Title: Cartilage associated protein (CRTAP), Bos taurus [E1BJ75]

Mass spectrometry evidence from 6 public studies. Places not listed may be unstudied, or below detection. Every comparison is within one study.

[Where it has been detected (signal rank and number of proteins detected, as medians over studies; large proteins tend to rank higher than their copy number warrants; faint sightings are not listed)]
  testis — no. 1300 of 4400 (1 study)
  myoblasts — no. 1800 of 4800 (1 study)
  MDBK cells (Bos taurus with Caprine alphaherpesvirus 1) — no. 1500 of 3100 (1 study)
  corpus luteum — no. 1100 of 1700 (1 study)
  cumulus cells — no. 1300 of 2100 (1 study)
  MDBK cells — no. 1900 of 3100 (1 study)
  kidney — no. 2800 of 5200 (1 study)

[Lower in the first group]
  estrous cycle day 8-12 vs day 5-7 [corpus luteum of German Fleckvieh dairy cows]: 2.1x (n=8)